## Gallus gallus IDH1, Isocitrate dehydrogenase

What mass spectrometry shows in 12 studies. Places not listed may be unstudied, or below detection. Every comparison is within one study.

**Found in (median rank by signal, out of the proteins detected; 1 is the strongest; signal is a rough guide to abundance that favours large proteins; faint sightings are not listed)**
* brain	#78 of 6300 (1 study)
* liver	#72 of 3300 (2 studies, 61 to 84)
* chondrogenic micromass culture	#170 of 5900 (1 study)
* blood plasma	#82 of 660 (1 study)
* bursa of Fabricius (Gallus gallus with Reticuloendotheliosis virus)	#270 of 5600 (1 study)
* embryonic fibroblasts	#220 of 2300 (1 study)
* skeletal muscle	#160 of 1000 (1 study)
* breast muscle	#510 of 1300 (1 study)
* DT40 cells	#1100 of 5100 (2 studies, 620 to 1500)
* midbrain	#1500 of 5800 (1 study)

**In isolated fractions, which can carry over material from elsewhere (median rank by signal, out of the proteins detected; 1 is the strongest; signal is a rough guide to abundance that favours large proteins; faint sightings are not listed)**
* pectoralis major muscle, sarcoplasmic reticulum	#470 of 1700 (1 study)

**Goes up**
* day 15 vs day 1 of chondrogenic culture — chondrogenic micromass cultures from chicken embryonic limb bud chondroprogenitor cells — 2.5-fold (n=3)
* day 6 vs day 1 of chondrogenic culture — chondrogenic micromass cultures from chicken embryonic limb bud chondroprogenitor cells — 1.9-fold (n=3)